## Isoform of F1ND58, Uncharacterized protein (SRPK2) in Gallus gallus

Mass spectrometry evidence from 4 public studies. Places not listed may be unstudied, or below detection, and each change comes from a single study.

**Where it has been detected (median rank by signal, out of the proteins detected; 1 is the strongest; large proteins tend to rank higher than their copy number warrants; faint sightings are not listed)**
* brain [#1200 of 6300 (1 study)]
* DT40 cells [#1800 of 5100 (2 studies, 1500 to 2000)]
* midbrain [#3600 of 5800 (1 study)]